## Homo sapiens ANKRD11 – Ankyrin repeat domain-containing protein 11

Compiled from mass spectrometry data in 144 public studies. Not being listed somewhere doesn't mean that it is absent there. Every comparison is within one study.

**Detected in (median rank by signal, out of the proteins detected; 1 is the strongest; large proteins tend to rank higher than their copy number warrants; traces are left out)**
iPSC-derived neural stem cells (Homo sapiens with Zika virus); #87 of 1500 (1 study)
iPSC-derived neural stem cells; #100 of 1500 (1 study)
iPSC-derived neural stem cells (Homo sapiens with Dengue virus); #110 of 1500 (1 study)
hCMEC/D3 cells; #460 of 3200 (1 study)
blastocyst; #1300 of 5800 (1 study)
colon cancer cells; #1600 of 6100 (1 study)
OPM-2 cells; #2000 of 8100 (1 study)
LP-1 cells; #2200 of 8100 (1 study)
embryoid bodies; #2300 of 7200 (1 study)
KBM-7 cells; #2300 of 7500 (1 study)
enteroids; #2400 of 6300 (1 study)
HFFF2 cells; #2400 of 6700 (1 study)
K029A cells; #2600 of 6300 (1 study)
intestinal epithelial cell monolayers; #2500 of 5500 (1 study)
skeletal muscle; #2500 of 5100 (1 study)
HT-1080 cells; #3300 of 8900 (1 study)
NCI-H929 cells; #3300 of 8500 (1 study)
BT-20 cells; #3300 of 8100 (1 study)
JJN-3 cells; #3400 of 8400 (1 study)
LM2 cells; #3200 of 7400 (1 study)
mesenchymal stem cells; #3000 of 6300 (1 study)
head and neck squamous cell carcinoma tumor; #3800 of 9200 (1 study)
A549 cells (Homo sapiens with Influenza A virus); #3700 of 8600 (1 study)
foreskin fibroblasts; #3500 of 7200 (1 study)
HaCaT cells; #3100 of 5800 (1 study)
microglia; #3500 of 7200 (1 study)
MEL202 R625G-DEG cells; #3700 of 7900 (1 study)
HaCaT cells (Homo sapiens with Human alphaherpesvirus 1); #3200 of 5800 (1 study)
TIG-3 cells; #3500 of 6700 (1 study)
LS180 cells; #4500 of 11000 (1 study)
A2780 cells; #3700 of 7300 (1 study)
MD55A3 cells; #3900 of 7700 (1 study)
urothelial cells (Homo sapiens with BK polyomavirus); #3900 of 7500 (1 study)
MCF7 cells; #4000 of 7800 (5 studies, 2700 to 5300)
D283 Med cells; #4400 of 9600 (1 study)
HEK293T cells; #4000 of 7700 (6 studies, 2500 to 6800)
SEM cells; #4100 of 8100 (1 study)
kidney tubular epithelial cells; #4400 of 9200 (1 study)
urothelial cells; #4000 of 7500 (1 study)
22Rv1 cells; #4000 of 7300 (1 study)
right atrium; #3400 of 5200 (1 study)
cancer cell lines; #4000 of 7300 (1 study)
KCNR cells; #4400 of 8700 (1 study)
renal proximal tubular epithelial cells (Homo sapiens with BK polyomavirus); #4100 of 7500 (1 study)
MAST109 cells; #4500 of 8700 (1 study)
MOLT-4 cells; #3400 of 5000 (1 study)
A375 cells; #4200 of 7900 (2 studies, 3900 to 4600)
HCT116 cells; #4400 of 8400 (4 studies, 3500 to 5100)
RKO cells; #4000 of 7000 (1 study)
NALM-6 cells; #4300 of 8100 (1 study)
RC-K8 cells; #4300 of 7800 (1 study)
HEK293 cells; #4500 of 8700 (7 studies, 1300 to 6200)
U2OS cells; #3900 of 6400 (1 study)
renal proximal tubular epithelial cells; #4200 of 7500 (1 study)
OCI-Ly1 cells; #4400 of 7900 (1 study)
Hs 578T cells; #3700 of 5600 (2 studies, 3400 to 4000)
N/TERT-1 keratinocytes; #4100 of 6900 (1 study)
Flp-In T-REx 293 cells; #4600 of 8300 (1 study)
fibroblasts; #4300 of 7300 (1 study)
T-ALL cells; #4400 of 7500 (1 study)
KM12 cells; #4200 of 6700 (1 study)
HAP1 cells; #4300 of 7200 (6 studies, 2500 to 6100)
fibroblasts (Homo sapiens with Murine respirovirus); #4400 of 7300 (1 study)
SH-SY5Y cells; #5000 of 9400 (4 studies, 4300 to 6100)
iPSC-derived neural cells; #4700 of 8300 (1 study)
SUM159PT cells; #4500 of 7200 (1 study)
embryonic stem cells; #5100 of 9300 (2 studies, 5000 to 5200)
Mast97 cells; #4900 of 8700 (1 study)
MDA-MB-468 cells; #5000 of 8800 (2 studies, 4200 to 5800)
MDA-MB-231 cells; #4700 of 7700 (5 studies, 1500 to 6200)
SNU-C5 cells; #4900 of 8000 (1 study)
SNU-C5 cells (Homo sapiens with Escherichia coli); #5200 of 9100 (1 study)
1321N1 cells; #5900 of 11000 (1 study)
HMC3 cells; #5100 of 8100 (2 studies, 5000 to 5200)
K562 cells; #5000 of 7700 (3 studies, 4300 to 5100)
U937 cells; #4900 of 7300 (1 study)
MIA PaCa-2 cells; #5100 of 7800 (2 studies, 4200 to 5900)
SU.86.86 cells; #5100 of 7900 (1 study)
Merkel cell carcinoma xenograft tumor (Homo sapiens with Mus musculus); #6100 of 11000 (1 study)
PANC-1 cells; #5200 of 7800 (1 study)
iPSC-derived cardiomyocytes; #6300 of 11000 (1 study)
trophectoderm-like cells; #5600 of 8600 (1 study)
SK-MEL-28 cells; #6600 of 11000 (1 study)
HUVEC; #5800 of 8500 (1 study)
Huh7 cells; #6400 of 10000 (2 studies, 6100 to 6800)
lung endothelial cells; #5900 of 8500 (1 study)
T-REx-293 cells; #6100 of 8900 (1 study)
aortic endothelial cells; #6000 of 8600 (1 study)

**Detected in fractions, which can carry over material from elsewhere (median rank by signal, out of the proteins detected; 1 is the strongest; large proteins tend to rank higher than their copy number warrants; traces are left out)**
Huh7 cells, nucleus; #820 of 4200 (1 study)
HEK293 cells, chromatin; #1200 of 4500 (1 study)

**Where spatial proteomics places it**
nucleus; NCI-H1568 cells, NCI-H1975 cells, NCI-H2009 cells, NCI-H727 cells, HEK293 cells, iNeurons

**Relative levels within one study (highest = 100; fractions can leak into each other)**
HT-29 cells 100, induced pluripotent stem cells 60, RKO cells 37
fractions of neural stem cells: nucleus 100, whole 31, cytosol 27
fractions of HEK293T cells: REEP5-positive ER membrane vesicles 100, whole 55, microsomes 46

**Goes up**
chronic heat stress 39 °C for 1 day vs 37 °C, wild type [human HEK293T cells]: 1.5-fold (n=3)
MG132 vs DMSO in complete medium [human HEK293T cells]: 1.7-fold (n=4)
MG132 (from 2 h after infection) vs no MG132, in vaccinia virus infection at 12 h [human HFFF-TERT fibroblasts]: 1.6-fold (n=3)
squamous cell carcinoma vs adenocarcinoma [early-stage non-small cell lung cancer tumours]: 1.3-fold (n=32)
large cell neuroendocrine carcinoma vs adenocarcinoma [early-stage non-small cell lung cancer tumours]: 1.7-fold (n=10)

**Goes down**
EBV infection (14 days) vs uninfected [primary B cells isolated from human peripheral blood and cultured]: 1.3-fold (n=3)
SARS-CoV-2 infection (24 h) vs mock [human Calu-3 cells]: 1.5-fold (n=3)
5 µM FRB56 vs untreated [patient-derived GNS166 glioma stem cells cultured as adherent neural stem cell cultures]: 3.8-fold (n=4)
cycloheximide (100 µg/ml, 24 h) vs DMSO [human HEK293 cells]: 1.3-fold (n=3)
NDUFAF4 knockout vs wild type [human HEK293T cells]: 5.3-fold (n=3)
vaccinia virus 12 h vs 18 h mock [human HFFF-TERT fibroblasts]: 1.3-fold (n=3)
vaccinia virus 18 h vs 18 h mock [human HFFF-TERT fibroblasts]: 1.4-fold (n=3)
MVA infection with cytosine arabinoside (18 h) vs mock-infected [human HFFF-TERT telomerase-immortalised foreskin fibroblasts]: 1.9-fold (n=2)
replicative senescent vs proliferative, both ATP-supplemented [NP-40-insoluble fraction of human IMR90 lung fibroblasts]: 1.6-fold (n=4)
replicative senescence vs proliferative cells [human IMR90 lung fibroblasts]: 1.6-fold (n=4)
induced hepatocytes vs iPSCs, both control [induced hepatocytes differentiated from human iPSCs in culture vs human induced pluripotent stem cells]: 2-fold (n=5)
day 1 vs day 0 of neuronal differentiation [H9 human embryonic stem cells differentiating into induced neurons by NGN2 induction]: 1.6-fold (n=2)
day 2 vs day 0 of neuronal differentiation [H9 human embryonic stem cells differentiating into induced neurons by NGN2 induction]: 1.8-fold (n=2)
day 4 vs day 0 of neuronal differentiation [H9 human embryonic stem cells differentiating into induced neurons by NGN2 induction]: 1.6-fold (n=2)
day 6 vs day 0 of neuronal differentiation [H9 human embryonic stem cells differentiating into induced neurons by NGN2 induction]: 1.3-fold (n=2)
day 8 vs day 0 of neuronal differentiation [H9 human embryonic stem cells differentiating into induced neurons by NGN2 induction]: 1.5-fold (n=2)
day 14 of neuronal induction vs undifferentiated iPSCs [human iPSC-derived cells carrying doxycycline-inducible NGN2, cultured feeder-free]: 1.6-fold (n=3)
day 21 of neuronal differentiation vs undifferentiated iPSCs [human KOLF2.1J iPSCs differentiated into neurons in culture]: 1.7-fold (n=5)
heat shock (1 h recovery) vs mock shock [NP-40-soluble proteins of human K562 cells]: 5-fold (n=3)
imatinib-resistant ImR vs parental K562, both drug-free [human K562 chronic myeloid leukemia cells and their imatinib-resistant derivative ImR]: 1.4-fold (n=4)
STARD7 shRNA knockdown vs control shRNA [human MCF7 breast cancer cells]: 1.8-fold (n=3)
long-term estrogen-deprived (LTED) cells in their own estrogen-free medium vs parental cells in normal medium [human MCF7 breast cancer cells]: 1.5-fold (n=3)
palbociclib (7 days) vs DMSO, in serum-containing medium [human MDA-MB-231 breast cancer cells]: 1.7-fold (n=2)
palbociclib (7 days) vs DMSO, serum-free medium for the last 24 h [human MDA-MB-231 breast cancer cells]: 1.7-fold (n=3)
wheldone (1 µM, 24 h) vs DMSO [human OV81.2 ovarian cancer cells]: 1.7-fold (n=3)
RMC-7977 (168 h) vs DMSO [human PANC-1 pancreatic cancer cells]: 1.6-fold (n=3)
sotorasib (5 days) vs DMSO [human pancreatic ductal adenocarcinoma cells]: 2-fold (n=3)
day 59 duct-like organoids vs day 13 pancreatic progenitors [pancreatic cells differentiated in vitro from human embryonic stem cell line HUES8]: 1.6-fold (n=3)
5 uM brequinar (24 h) vs DMSO [human PaTu-8902 pancreatic cancer cells]: 1.5-fold (n=3)
500 nM brequinar (7 days) vs DMSO [human PaTu-8902 pancreatic cancer cells]: 1.4-fold (n=3)
5 uM brequinar (7 days) vs DMSO [human PaTu-8902 pancreatic cancer cells]: 2.2-fold (n=3)
5 uM brequinar (24 h) vs DMSO [human PaTu-8988T pancreatic cancer cells]: 1.4-fold (n=3)
day 18 vs day 0 of neuronal induction, 2D culture [human ReNcell neural stem cells differentiated into neurons]: 1.4-fold (n=2)
day 3 vs day 0 of neuronal induction, 3D culture [human ReNcell neural stem cells differentiated into neurons]: 1.4-fold (n=2)
day 18 vs day 0 of neuronal induction, 3D culture [human ReNcell neural stem cells differentiated into neurons]: 1.7-fold (n=2)
MVA infection (12 h) vs mock-infected (12 h) [PMA-differentiated human THP-1 macrophages]: 1.4-fold (n=2)
MVA infection with cytosine arabinoside (12 h) vs mock-infected (12 h) [PMA-differentiated human THP-1 macrophages]: 1.4-fold (n=2)
H2O2 (60 min) vs untreated [chromatin fraction of human U2OS cells]: 1.7-fold (n=4)

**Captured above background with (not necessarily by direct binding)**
BRD9-TurboID vs mCherry-TurboID control [streptavidin pull-downs of biotinylated proteins from human A549 cells expressing BRD9-TurboID vs streptavidin pull-downs of biotinylated proteins from human A549 cells expressing mCherry-TurboID]: quantified only in BRD9 untreated (n=3)
BirA*-ARGLU1 pull-down vs BirA* alone, both vehicle-treated [BioID streptavidin pull-downs of BirA*-ARGLU1 from human Flp-In T-REx 293 cells vs streptavidin pull-downs of BirA* control from human Flp-In T-REx 293 cells]: quantified only in ARGLU1 vehicle (n=2)
full-length RNPS1-TurboID vs NLS-TurboID control [streptavidin pull-downs of biotinylated proteins from human HEK293 Flp-In T-REx cells expressing FLAG-TurboID constructs]: quantified only in RNPS1 full-length (n=4)
RNPS1 C-terminal deletion-TurboID vs NLS-TurboID control [streptavidin pull-downs of biotinylated proteins from human HEK293 Flp-In T-REx cells expressing FLAG-TurboID constructs]: quantified only in RNPS1 DelC (n=4)
full-length RNPS1-UltraID vs NLS-UltraID control [streptavidin pull-downs of biotinylated proteins from human HEK293 Flp-In T-REx cells expressing Myc-UltraID constructs]: quantified only in RNPS1 full-length (n=4)
BirA*-CoREST1 pull-down vs BirA*-NLS [streptavidin pull-downs from human HEK293T cells transiently expressing BirA* fusion proteins]: 3.2-fold (n=3)
IRF9-TurboID vs TurboID-GFP, both with IFN-α2 for 20 min [streptavidin pull-downs of biotinylated proteins from human MRC-5/hTERT lung fibroblasts expressing TurboID fusions]: quantified only in IRF9 20 min (n=3)
IRF9-TurboID vs TurboID-GFP, both with IFN-α2 for 120 min [streptavidin pull-downs of biotinylated proteins from human MRC-5/hTERT lung fibroblasts expressing TurboID fusions]: quantified only in IRF9 120 min (n=3)
miniTurbo-mCherry-p62 proximity labelling vs mCherry-p62 without miniTurbo [streptavidin pull-downs of biotinylated proteins from human RPE1 cells stably expressing mCherry-p62]: 4.6-fold (n=4)
NS5 BioID vs negative control [BioID proximity-labelled proteins from human T-REx HEK293 cells]: 15-fold (n=4)

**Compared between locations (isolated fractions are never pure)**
nucleus vs cytosol, resting cells [Homo sapiens CD4+ T cells]: 6-fold higher (n=3)
HT-29 cells vs iPSCs [Homo sapiens]: 1.6-fold higher (n=3)
nucleus vs whole cell input [human neural stem cells]: 3.1-fold higher (n=4)
nucleus vs cytosol [human neural stem cells]: 3.8-fold higher (n=4)
RKO cells vs iPSCs [Homo sapiens]: 1.6-fold lower (n=3)

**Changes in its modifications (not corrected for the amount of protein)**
K1640 acetylation (Q6UB99): MS-275 (3 µM, 6 h) vs untreated [human HAP1 cells]: 1.8-fold higher (n=3)
K1640 acetylation (Q6UB99): MS-275 (3 µM, 24 h) vs untreated [human HAP1 cells]: 2-fold higher (n=3)
K1640 acetylation (Q6UB99): HDAC3 knockout with catalytically inactive HDAC3 vs wild type [human HAP1 cells]: 2.6-fold higher (n=3)
K1808 acetylation (Q6UB99): HDAC3 knockout with catalytically inactive HDAC3 vs wild type [human HAP1 cells]: 2.1-fold higher (n=3)
K33 acetylation (Q6UB99): MS-275 (3 µM, 24 h) vs untreated [human HAP1 cells]: 1.3-fold lower (n=3)
K33 acetylation (Q6UB99): HDAC3 knockout with catalytically inactive HDAC3 vs wild type [human HAP1 cells]: 1.6-fold higher (n=3)
K986 acetylation (Q6UB99): HDAC3 knockout with catalytically inactive HDAC3 vs wild type [human HAP1 cells]: 1.8-fold higher (n=3)
S103 phosphorylation (Q6UB99): 10% serum (10 min) vs untreated [human cardiac myocytes (HCM) in culture]: 3.6-fold lower (n=4)
S1079 phosphorylation (Q6UB99): vvDD-IL2 vaccinia virus infection vs mock [human PANC-1 pancreatic carcinoma cells]: 1.6-fold higher (n=4)
S1385 phosphorylation (Q6UB99): SCF (8 min) vs untreated [human skin-derived mast cells cultured from skin]: quantified only in SCF 8 min (n=3)
S1385 phosphorylation (Q6UB99): SCF (30 min) vs untreated [human skin-derived mast cells cultured from skin]: quantified only in SCF 30 min (n=3)
S1385 phosphorylation (Q6UB99): SCF (8 min) vs untreated [human skin-derived mast cells cultured from foreskin tissue]: quantified only in SCF 8 min (n=3)
S1385 phosphorylation (Q6UB99): SCF (30 min) vs untreated [human skin-derived mast cells cultured from foreskin tissue]: quantified only in SCF 30 min (n=3)
S1389 phosphorylation (Q6UB99): 30 min anti-IgM stimulation vs unstimulated, both with DMSO solvent [human BL-2 Burkitt lymphoma cells]: 1.8-fold higher (n=2)
S1389 phosphorylation (Q6UB99): cisplatin for 24 h vs untreated, V5-CT45 cells [human OVCAR5 ovarian cancer cells]: quantified only in CT45 cisplatin 24h (n=4)
S1389 phosphorylation (Q6UB99): vvDD-IL2 vaccinia virus infection vs mock [human PANC-1 pancreatic carcinoma cells]: 1.5-fold higher (n=4)
S153 phosphorylation (Q6UB99): vvDD-IL2 vaccinia virus infection vs mock [human PANC-1 pancreatic carcinoma cells]: 1.6-fold lower (n=4)
S153 phosphorylation (Q6UB99): copanlisib plus subasumstat (24 h) vs vehicle control (24 h) [human pancreatic ductal adenocarcinoma cells]: 3-fold lower (n=3)
S153 phosphorylation (Q6UB99): 8 days vs 0 min of differentiation [human pluripotent stem cells differentiating into cerebral organoids]: 1.4-fold lower (n=4)
S1698 phosphorylation (Q6UB99): 10% serum (10 min) vs untreated [human HaCaT cells]: 7.9-fold lower (n=4)
S1792 phosphorylation (Q6UB99): HBSS starvation (1 h) vs fed DMEM [human A549 cells]: 3.2-fold higher (n=6)
S1792 phosphorylation (Q6UB99): 30 min anti-IgM stimulation vs unstimulated, both with DMSO solvent [human BL-2 Burkitt lymphoma cells]: 1.3-fold higher (n=2)
S1792 phosphorylation (Q6UB99): Salmonella infection (30 min) vs uninfected [human HCT116 cells]: 1.7-fold higher (n=3)
S1792 phosphorylation (Q6UB99): cisplatin for 24 h vs untreated, V5-CT45 cells [human OVCAR5 ovarian cancer cells]: 2.3-fold lower (n=4)
S1792 phosphorylation (Q6UB99): vvDD-IL2 vaccinia virus infection vs mock [human PANC-1 pancreatic carcinoma cells]: 1.3-fold higher (n=4)
S1792 phosphorylation (Q6UB99): DYRK1A(WT)-SFB overexpression vs parental [human RPE-1 retinal pigment epithelial cells]: 1.6-fold lower (n=4)
S1792 phosphorylation (Q6UB99): kinase-dead DYRK1A(K188R)-SFB vs wild-type DYRK1A-SFB overexpression [human RPE-1 retinal pigment epithelial cells]: 1.4-fold higher (n=4)
S1792 phosphorylation (Q6UB99): SCF (8 min) vs untreated [human skin-derived mast cells cultured from skin]: 1.9-fold higher (n=3)
S1792 phosphorylation (Q6UB99): SCF (30 min) vs untreated [human skin-derived mast cells cultured from skin]: 1.8-fold higher (n=3)
S1792 phosphorylation (Q6UB99): SCF (8 min) vs untreated [human skin-derived mast cells cultured from foreskin tissue]: 1.9-fold higher (n=3)
S1792 phosphorylation (Q6UB99): SCF (30 min) vs untreated [human skin-derived mast cells cultured from foreskin tissue]: 1.8-fold higher (n=3)
S1814 phosphorylation (Q6UB99): 10% serum (10 min) vs untreated [human cardiac myocytes (HCM) in culture]: 3.5-fold higher (n=4)
S1814 phosphorylation (Q6UB99): 10% serum (10 min) vs untreated [human DLD-1 cells]: 6.5-fold higher (n=4)
S1814 phosphorylation (Q6UB99): vvDD-IL2 vaccinia virus infection vs mock [human PANC-1 pancreatic carcinoma cells]: 1.4-fold higher (n=4)
S1983 and/or S1990 phosphorylation (Q6UB99): cisplatin for 24 h vs untreated, V5 control cells [human OVCAR5 ovarian cancer cells]: 2.2-fold higher (n=4)
S1983 and/or S1990 phosphorylation (Q6UB99): cisplatin for 24 h vs untreated, V5-CT45 cells [human OVCAR5 ovarian cancer cells]: 3.2-fold higher (n=4)
S2374 phosphorylation (Q6UB99): MRTX1257 (24 h) vs DMSO [human NCI-H358 lung cancer cells]: 2.4-fold lower (n=4)
S2374 phosphorylation (Q6UB99): vvDD-IL2 vaccinia virus infection vs mock [human PANC-1 pancreatic carcinoma cells]: 2.1-fold higher (n=4)
S2374 phosphorylation (Q6UB99): DYRK1B-SFB overexpression (doxycycline, 36 h) vs DYRK1B control line [human RPE1 epithelial cells]: 1.5-fold lower (n=2)
S2374 phosphorylation (Q6UB99): 4 days vs 0 min of differentiation [human pluripotent stem cells differentiating into cerebral organoids]: 1.5-fold higher (n=4)
S2374 phosphorylation (Q6UB99): LB-100 (4 µM, 12 h) vs untreated [human SW-480 colorectal adenocarcinoma cells]: quantified only in LB-100 (n=4)
S276 phosphorylation (Q6UB99): cisplatin for 24 h vs untreated, V5-CT45 cells [human OVCAR5 ovarian cancer cells]: quantified only in CT45 untreated (n=4)
S276 phosphorylation (Q6UB99): DYRK1B-SFB overexpression (doxycycline, 36 h) vs DYRK1B control line [human RPE1 epithelial cells]: 1.6-fold lower (n=2)
S276 phosphorylation (Q6UB99): DYRK1A(WT)-SFB overexpression vs parental [human RPE-1 retinal pigment epithelial cells]: 1.4-fold lower (n=4)
S276 phosphorylation (Q6UB99): 4 days vs 0 min of differentiation [human pluripotent stem cells differentiating into cerebral organoids]: 1.5-fold higher (n=4)
S505 phosphorylation (Q6UB99): MRTX1257 (24 h) vs DMSO [human NCI-H358 lung cancer cells]: 1.4-fold lower (n=4)
S505 phosphorylation (Q6UB99): MRTX1257 (24 h) vs DMSO [human MIA PaCa-2 pancreatic cancer cells]: 1.3-fold lower (n=4)
S505 phosphorylation (Q6UB99): cisplatin for 24 h vs untreated, V5 control cells [human OVCAR5 ovarian cancer cells]: 1.8-fold lower (n=4)
S505 phosphorylation (Q6UB99): cisplatin for 24 h vs untreated, V5-CT45 cells [human OVCAR5 ovarian cancer cells]: 3-fold lower (n=4)
S603 phosphorylation (Q6UB99): 30 min anti-IgM stimulation vs unstimulated, both with DMSO solvent [human BL-2 Burkitt lymphoma cells]: 1.5-fold higher (n=2)
S603 phosphorylation (Q6UB99): cisplatin for 24 h vs untreated, V5 control cells [human OVCAR5 ovarian cancer cells]: quantified only in V5 untreated (n=4)
S603 phosphorylation (Q6UB99): copanlisib plus subasumstat (24 h) vs vehicle control (24 h) [human pancreatic ductal adenocarcinoma cells]: 1.6-fold lower (n=3)
S609 phosphorylation (Q6UB99): 10% serum (10 min) vs untreated [human BT-474 cells]: 1.8-fold lower (n=4)
S609 phosphorylation (Q6UB99): cisplatin for 24 h vs untreated, V5 control cells [human OVCAR5 ovarian cancer cells]: quantified only in V5 cisplatin 24h (n=4)
S73 phosphorylation (Q6UB99): 10% serum (10 min) vs untreated [human BT-474 cells]: 74-fold higher (n=4)
S73 phosphorylation (Q6UB99): 10% serum (10 min) vs untreated [human HaCaT cells]: 6.5-fold lower (n=4)
S832 phosphorylation (Q6UB99): cisplatin for 24 h vs untreated, V5-CT45 cells [human OVCAR5 ovarian cancer cells]: 2.5-fold higher (n=4)
S834 phosphorylation (Q6UB99): HBSS starvation (1 h) vs fed DMEM [human A549 cells]: 1.9-fold lower (n=6)
S834 phosphorylation (Q6UB99): 10% serum (10 min) vs untreated [human HaCaT cells]: 6.4-fold lower (n=4)
S834 phosphorylation (Q6UB99): 10% serum (10 min) vs untreated [human HepG2 cells]: 2.4-fold lower (n=4)
S834 phosphorylation (Q6UB99): 10% serum (10 min) vs untreated [human ML-1 cells]: 4.9-fold lower (n=4)
S944 phosphorylation (Q6UB99): 30 min anti-IgM stimulation vs unstimulated, both with DMSO solvent [human BL-2 Burkitt lymphoma cells]: 2-fold higher (n=2)
S944 phosphorylation (Q6UB99): MRTX1257 (72 h) vs DMSO [human NCI-H358 lung cancer cells]: 1.9-fold lower (n=4)
S944 phosphorylation (Q6UB99): vvDD-IL2 vaccinia virus infection vs mock [human PANC-1 pancreatic carcinoma cells]: 1.8-fold higher (n=4)
S944 phosphorylation (Q6UB99): 8 days vs 0 min of differentiation [human pluripotent stem cells differentiating into cerebral organoids]: 1.3-fold lower (n=4)
T1419 phosphorylation (Q6UB99): vvDD-IL2 vaccinia virus infection vs mock [human PANC-1 pancreatic carcinoma cells]: 2.1-fold lower (n=4)
T1419 phosphorylation (Q6UB99): copanlisib (24 h) vs vehicle control (24 h) [human pancreatic ductal adenocarcinoma cells]: 3-fold lower (n=3)
T1419 phosphorylation (Q6UB99): copanlisib plus subasumstat (24 h) vs vehicle control (24 h) [human pancreatic ductal adenocarcinoma cells]: 3.1-fold lower (n=3)
T278 phosphorylation (Q6UB99): DYRK1A(WT)-SFB overexpression vs parental [human RPE-1 retinal pigment epithelial cells]: 1.4-fold lower (n=4)